Bacteroides thetaiotaomicron BT_1207 – Glycerate dehydrogenase (NADH-dependent)

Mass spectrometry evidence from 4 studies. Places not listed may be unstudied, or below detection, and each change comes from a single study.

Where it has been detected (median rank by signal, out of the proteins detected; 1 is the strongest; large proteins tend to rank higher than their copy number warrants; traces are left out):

  cultured cells (Bacteroides thetaiotaomicron with Agathobacter rectalis) [rank 240 of 2000 (1 study)]
  cultured cells [rank 290 of 1900 (4 studies, 140 to 500)]

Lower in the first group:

  egg-white protein vs glucose as sole carbon source — Bacteroides thetaiotaomicron VPI-5482 cultures in minimal medium — 1.6-fold (n=3)